**Niban2 (Protein Niban 2) in Mus musculus [Q8R1F1] (entries 1 to 217 of 435)**

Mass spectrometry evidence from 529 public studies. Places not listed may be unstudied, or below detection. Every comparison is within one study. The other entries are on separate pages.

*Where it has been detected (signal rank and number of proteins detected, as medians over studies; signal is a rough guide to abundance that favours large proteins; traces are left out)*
- peritoneal mast cells [#76 of 4700 (1 study)]
- cortical astrocytes [#120 of 6500 (1 study)]
- quadriceps muscle [#82 of 3100 (1 study)]
- mast cells [#160 of 6600 (1 study)]
- pericytes [#150 of 5000 (1 study)]
- glomeruli [#230 of 9700 (1 study)]
- podocytes [#210 of 5500 (2 studies, 200 to 210)]
- alveolar type 2 cells [#190 of 3700 (1 study)]
- alveolar macrophages [#210 of 4000 (1 study)]
- preosteoclasts [#310 of 5600 (1 study)]
- N9 microglia [#340 of 6300 (1 study)]
- lung fibroblasts [#420 of 7100 (1 study)]
- osteoclasts [#310 of 3400 (1 study)]
- submandibular gland [#340 of 3900 (1 study)]
- C2C12 cells [#420 of 6100 (2 studies, 310 to 530)]
- macrophages [#410 of 5500 (2 studies, 280 to 550)]
- iKras PDAC cells [#400 of 5100 (1 study)]
- skin fibroblasts [#410 of 5400 (1 study)]
- MH22a cells [#460 of 6300 (1 study)]
- spinal cord macrophages [#550 of 8400 (1 study)]
- CLU177 cells [#410 of 4100 (1 study)]
- KPK cells [#390 of 3700 (1 study)]
- kidney glomerulus [#620 of 8800 (1 study)]
- gonadal white adipocytes [#580 of 7600 (1 study)]
- bone marrow-derived macrophages [#410 of 3600 (13 studies, middle half 300 to 500)]
- LLC cells [#510 of 5500 (1 study)]
- tear fluid [#250 of 1300 (2 studies, 150 to 360)]
- peripheral nerve [#400 of 2900 (1 study)]
- brain endothelial cells [#420 of 3100 (7 studies, 160 to 610)]
- paw skin [#640 of 6900 (2 studies, 590 to 690)]
- back skin [#470 of 3600 (1 study)]
- B16-F10 cells [#680 of 7400 (1 study)]
- tenocytes [#620 of 6200 (1 study)]
- Hoxb8-derived macrophages [#570 of 5100 (2 studies, 340 to 790)]
- forepaw [#470 of 3500 (1 study)]
- lung [#600 of 5400 (20 studies, middle half 430 to 680)]
- bEnd.3 cells [#600 of 5300 (2 studies, 360 to 850)]
- ML-1 cells [#700 of 7000 (1 study)]
- NCU10K cells [#510 of 3600 (1 study)]
- cultured microglia [#710 of 7000 (1 study)]
- lymph node fibroblastic reticular cells [#440 of 2800 (1 study)]
- type II pneumocytes [#340 of 1600 (1 study)]
- fibroblasts [#680 of 6400 (2 studies, 370 to 990)]
- mesangial cells [#510 of 3500 (1 study)]
- bone marrow-derived dendritic cells (Mus musculus with Murine coronavirus) [#440 of 2600 (1 study)]
- NIH-3T3 cells [#600 of 4600 (8 studies, middle half 320 to 810)]
- sciatic nerve [#670 of 5500 (6 studies, 340 to 1100)]
- embryonic fibroblasts [#640 of 4800 (26 studies, middle half 490 to 860)]
- bone marrow-derived macrophages (Mus musculus with Mycobacterium avium) [#430 of 2100 (1 study)]
- peritoneal macrophages [#770 of 6800 (1 study)]
- sublingual gland [#580 of 3900 (1 study)]
- glomerular endothelial cells [#600 of 4000 (1 study)]
- LM3 cells [#730 of 5800 (1 study)]
- colon (Mus musculus with Citrobacter rodentium) [#660 of 4700 (1 study)]
- liver endothelial cells [#630 of 4100 (1 study)]
- peritoneal exudate cells [#690 of 4700 (1 study)]
- MPC3 cells [#500 of 2500 (1 study)]
- lung tumor [#710 of 5000 (2 studies, 380 to 1000)]
- calvarial osteoblasts [#710 of 4800 (1 study)]
- RAW264.7 cells (Mus musculus with Streptococcus suis) [#560 of 2800 (1 study)]
- cornea (Mus musculus with Homo sapiens) [#310 of 830 (1 study)]
- Pfa1 cells [#690 of 4100 (1 study)]
- lung adenocarcinoma cells [#800 of 5500 (1 study)]
- muscle satellite cells [#560 of 2700 (1 study)]
- cornea [#350 of 1000 (2 studies, 280 to 420)]
- blood plasma [#420 of 1400 (3 studies, 370 to 1400)]
- IMG microglial cells [#980 of 7700 (2 studies, 860 to 1100)]
- AML12 cells [#710 of 4100 (3 studies, 470 to 860)]
- primary neurons [#1100 of 9200 (1 study)]
- dorsal root ganglion [#1000 of 7900 (3 studies, 450 to 1600)]
- lung tumor-derived cells [#480 of 1800 (1 study)]
- CT26 cells [#530 of 2100 (1 study)]
- ear dermis [#510 of 2000 (1 study)]
- small cell lung cancer cells [#880 of 5700 (1 study)]
- forebrain [#1000 of 7600 (1 study)]
- glomerulus [#770 of 4200 (5 studies, 480 to 2100)]
- RAW264.7 cells [#740 of 3800 (6 studies, 470 to 990)]
- distal colon [#930 of 6000 (1 study)]
- bone marrow-derived dendritic cells [#660 of 2900 (2 studies, 440 to 880)]
- immortalized macrophages [#740 of 3400 (2 studies, 580 to 890)]
- trachea [#460 of 1300 (1 study)]
- TtT/GF cells [#600 of 2000 (1 study)]
- skin [#700 of 2600 (4 studies, 440 to 950)]
- MEF cells [#980 of 5100 (1 study)]
- bone marrow monocytes [#890 of 4100 (1 study)]
- C2C12 myoblasts [#580 of 1700 (1 study)]
- proximal colon [#1100 of 5900 (1 study)]
- thoracic aorta [#1200 of 7900 (1 study)]
- KP-1 cells [#850 of 3600 (1 study)]
- GT1-7 cells [#860 of 3700 (1 study)]
- pancreatic cancer cells [#1200 of 7100 (1 study)]
- EpH4 cells [#610 of 1800 (1 study)]
- Pfa1 embryonic fibroblasts [#630 of 1900 (1 study)]
- primary myoblasts [#1000 of 5000 (2 studies, 820 to 1200)]
- gastric epithelial cells [#970 of 4400 (1 study)]
- monocytic MDSCs [#640 of 1900 (1 study)]
- back skin dermis [#640 of 1900 (1 study)]
- saliva [#780 of 2700 (1 study)]
- bone marrow inflammatory monocytes [#1200 of 6700 (1 study)]
- aorta [#910 of 3600 (5 studies, 510 to 1400)]
- aortic arch [#670 of 1900 (2 studies, 180 to 1200)]
- pulmonary artery smooth muscle cells [#730 of 2200 (1 study)]
- C2C12 myotubes [#960 of 3700 (4 studies, 400 to 1200)]
- kidney medullary cells [#1000 of 4200 (1 study)]
- liver sinusoidal endothelial cells [#1300 of 6500 (1 study)]
- immortalized bone marrow-derived macrophages [#1200 of 5100 (3 studies, 670 to 1600)]
- stomach [#1500 of 7700 (3 studies, 1200 to 2000)]
- Hepa 1-6 cells [#1500 of 7800 (1 study)]
- BV-2 cells [#1300 of 6000 (5 studies, 530 to 1500)]
- muscle stem cells [#1300 of 5900 (2 studies, 390 to 2300)]
- colon epithelial cells [#1200 of 4700 (5 studies, 330 to 1900)]
- mammary tumor cells [#910 of 2800 (2 studies, 740 to 1100)]
- epididymal white adipose tissue [#1300 of 5500 (4 studies, 740 to 2100)]
- cardiac outflow tract [#1400 of 6200 (1 study)]
- Paneth cells [#1200 of 4600 (1 study)]
- CD8+ T cells [#1600 of 7700 (4 studies, 990 to 4800)]
- Paneth cells (Mus musculus with Salmonella enterica) [#1200 of 4600 (1 study)]
- circle of Willis [#1200 of 4000 (1 study)]
- synovial fluid [#810 of 2000 (1 study)]
- 3T3-L1 adipocytes [#1000 of 3000 (1 study)]
- J774A.1 cells [#1400 of 5900 (1 study)]
- suprachiasmatic nucleus [#740 of 1500 (1 study)]
- embryo head [#1700 of 7400 (1 study)]
- cerebrospinal fluid [#1000 of 2800 (1 study)]
- E0771 cells [#1500 of 6000 (1 study)]
- lung endothelial cells [#590 of 900 (1 study)]
- hepatoma cells [#1800 of 8600 (1 study)]
- AML cells [#1500 of 5600 (1 study)]
- pancreatic cancer organoids [#1400 of 5100 (1 study)]
- colon [#1200 of 3400 (11 studies, middle half 1100 to 1400)]
- ileum [#1600 of 6100 (1 study)]
- large intestine [#1700 of 7300 (1 study)]
- middle cerebral artery [#670 of 1100 (1 study)]
- pancreas [#1800 of 7400 (2 studies, 1600 to 1900)]
- diaphragm [#1600 of 6100 (1 study)]
- visceral adipose tissue [#1700 of 6300 (2 studies, 1000 to 2300)]
- granulosa cells [#1200 of 3200 (1 study)]
- mIMCD-3 cells [#1500 of 5100 (2 studies, 1000 to 2000)]
- cochlea [#770 of 1300 (1 study)]
- lung neutrophils [#1300 of 3800 (1 study)]
- superior mesenteric artery [#1100 of 2400 (1 study)]
- reprogrammed hepatocytes [#1400 of 3800 (1 study)]
- BMA3.1A7 cells [#1700 of 5500 (1 study)]
- lacrimal gland [#850 of 1500 (1 study)]
- pancreatic islets [#1700 of 5900 (5 studies, 1300 to 2000)]
- intestinal epithelial cells [#1900 of 7300 (1 study)]
- aortic root [#1100 of 2400 (1 study)]
- astrocytes [#1900 of 6800 (2 studies, 950 to 2900)]
- dorsal root ganglion macrophages [#1000 of 1900 (1 study)]
- gastruloids [#1700 of 5000 (1 study)]
- subcutaneous adipose tissue [#1900 of 6200 (2 studies, 1500 to 2300)]
- natural killer cells [#1600 of 4600 (1 study)]
- intestine [#2100 of 7600 (3 studies, 1700 to 3100)]
- intestinal organoids [#1600 of 4600 (3 studies, 1000 to 2500)]
- cecum [#1600 of 4200 (1 study)]
- cortex [#2000 of 6700 (1 study)]
- kidney [#1900 of 5800 (20 studies, middle half 1500 to 2300)]
- kidney (Mus musculus with Mouse kidney parvovirus) [#1200 of 2100 (1 study)]
- colon epithelium (Mus musculus with Citrobacter rodentium) [#2100 of 6300 (1 study)]
- liver-recruited macrophages [#1800 of 4600 (1 study)]
- muscle [#1600 of 3500 (1 study)]
- microglia [#2000 of 5600 (8 studies, middle half 1400 to 3200)]
- RIL-175 cells [#1200 of 1900 (1 study)]
- nucleus pulposus [#1800 of 4300 (1 study)]
- cortical thymic epithelial cells [#1500 of 2900 (1 study)]
- embryonic stem cells [#1900 of 5000 (25 studies, middle half 1500 to 2400)]
- right atrium [#2100 of 5500 (2 studies)]
- anterior presomitic mesoderm [#2400 of 7500 (1 study)]
- embryonic cerebral cortex [#2200 of 6200 (2 studies, 2000 to 2400)]
- somites [#2500 of 7500 (1 study)]
- neuroblastoma tumor [#2600 of 8200 (2 studies, 1600 to 3700)]
- spleen [#2600 of 7800 (8 studies, middle half 2300 to 3200)]
- gonadal adipose tissue [#2300 of 6400 (1 study)]
- Hoxb8 progenitor cells [#2000 of 4800 (1 study)]
- pancreatic ductal adenocarcinoma xenograft (Homo sapiens with Mus musculus) [#1600 of 2800 (1 study)]
- posterior presomitic mesoderm [#2600 of 7400 (1 study)]
- left atrium [#2200 of 5300 (2 studies, 2100 to 2200)]
- renal proximal tubule cells [#1400 of 2000 (1 study)]
- soleus muscle [#2100 of 4500 (2 studies, 1700 to 2400)]
- heart left ventricle [#2200 of 5000 (3 studies, 1500 to 2500)]
- neural retina [#2400 of 6200 (2 studies, 2300 to 2600)]
- embryo [#2300 of 5400 (2 studies, 1800 to 2700)]
- retina [#2300 of 5400 (6 studies, 140 to 3900)]
- thalamus [#2900 of 8800 (1 study)]
- blood myeloid cells [#2400 of 6000 (1 study)]
- prefrontal cortex [#2400 of 5600 (4 studies, 1800 to 3300)]
- subcutaneous white adipose tissue [#2500 of 6100 (3 studies, 1800 to 2600)]
- thymus [#2800 of 7900 (2 studies)]
- jejunum [#2400 of 5400 (3 studies, 1800 to 3400)]
- neocortex [#2300 of 5100 (1 study)]
- B16 cells [#2400 of 5600 (1 study)]
- spermatogonia [#2800 of 7300 (1 study)]
- γδT17 cells [#2600 of 6100 (1 study)]
- lens fiber cells [#1600 of 2400 (1 study)]
- preCFU-E bone marrow progenitors [#2300 of 4400 (1 study)]
- hippocampus [#2800 of 6500 (15 studies, middle half 2200 to 3600)]
- skeletal muscle [#2800 of 6500 (3 studies, 2500 to 3000)]
- nucleus accumbens [#2600 of 5400 (1 study)]
- small intestine epithelium [#2300 of 4200 (2 studies, 1400 to 3200)]
- cortico-hippocampal neurons [#2200 of 3800 (1 study)]
- hippocampal neurons [#3100 of 7300 (2 studies, 2500 to 3700)]
- heart [#2500 of 4800 (16 studies, middle half 2200 to 2900)]
- heart infarct border zone [#2000 of 2900 (1 study)]
- adipose tissue [#2900 of 6500 (1 study)]
- ovary [#3000 of 6900 (2 studies, 1600 to 4400)]
- midbrain [#2600 of 5100 (1 study)]
- right ventricle [#2600 of 4900 (3 studies, 2400 to 3300)]
- bone marrow [#3200 of 7600 (2 studies, 2800 to 3600)]
- neural stem cells [#2900 of 6000 (2 studies, 1400 to 4400)]
- brown adipose tissue [#2900 of 6000 (5 studies, 2600 to 3900)]
- small intestine [#2900 of 6000 (2 studies, 2800 to 3000)]
- tendon [#2300 of 3600 (1 study)]
- cortical neurons [#2900 of 5800 (6 studies, 2300 to 4000)]
- brain [#2900 of 6000 (26 studies, middle half 2300 to 3600)]
- retinal progenitor cells [#2600 of 4700 (1 study)]
- Neuro-2a cells [#3300 of 7200 (2 studies, 3100 to 3400)]
- blood basophils [#2300 of 3700 (1 study)]